Title: Sus scrofa TPD52L2 TPD52 like 2

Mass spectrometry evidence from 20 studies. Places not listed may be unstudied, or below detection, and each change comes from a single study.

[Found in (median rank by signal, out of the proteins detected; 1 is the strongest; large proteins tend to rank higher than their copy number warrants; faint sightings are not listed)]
pancreatic ductal organoids; rank 430 of 8300 (1 study)
IPEC-J2 cells (Sus scrofa with Salmonella enterica); rank 320 of 2100 (1 study)
IPEC-J2 cells; rank 360 of 2000 (1 study)
skeletal muscle; rank 220 of 780 (1 study)
endometrium; rank 740 of 5100 (1 study)
lung; rank 810 of 4600 (1 study)
pancreas; rank 990 of 6500 (2 studies, 860 to 1100)
liver; rank 960 of 5600 (1 study)
pituitary gland; rank 1100 of 6400 (1 study)
longissimus dorsi muscle; rank 1100 of 5100 (1 study)
oocytes; rank 700 of 1700 (1 study)
lung; rank 1200 of 4200 (2 studies, 1100 to 1300)
lung lower lobe; rank 1200 of 3200 (1 study)
anterior pituitary cells; rank 1700 of 6400 (1 study)
airway leukocytes; rank 1100 of 2400 (1 study)
lung upper lobe; rank 1200 of 2900 (1 study)
ileum; rank 1400 of 3300 (1 study)
skeletal muscle; rank 1500 of 3000 (1 study)
heart left ventricle; rank 1600 of 3500 (1 study)
kidney; rank 1700 of 3300 (1 study)
distal colon; rank 1800 of 3200 (1 study)
cerebral cortex; rank 2200 of 4600 (1 study)
jejunum; rank 2000 of 3500 (1 study)
caudate nucleus; rank 2400 of 5100 (1 study)
stomach pylorus; rank 2000 of 3000 (1 study)